# VIT_14s0066g01110 (50S ribosomal protein L12, chloroplastic), Vitis vinifera

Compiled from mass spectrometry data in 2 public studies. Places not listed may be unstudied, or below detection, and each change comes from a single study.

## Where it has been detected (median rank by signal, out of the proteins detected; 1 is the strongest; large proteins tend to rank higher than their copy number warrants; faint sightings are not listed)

- leaf — rank 160 of 2900 (1 study)
- leaf (Vitis vinifera with Grapevine red blotch virus) — rank 180 of 3000 (1 study)
- young leaf — rank 370 of 2400 (1 study)
- young leaf (Vitis vinifera with Grapevine red blotch virus) — rank 390 of 2400 (1 study)
- berry mesocarp — rank 310 of 1400 (1 study)
- leaf petiole — rank 1100 of 3900 (1 study)
- leaf petiole (Vitis vinifera with Grapevine red blotch virus) — rank 1200 of 4000 (1 study)

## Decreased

- berry mesocarp of Niagara Rosada grapevine; veraison vs pre-veraison: 5.9x (n=3)
- berry mesocarp of Niagara Rosada grapevine; post-veraison vs pre-veraison: 10x (n=3)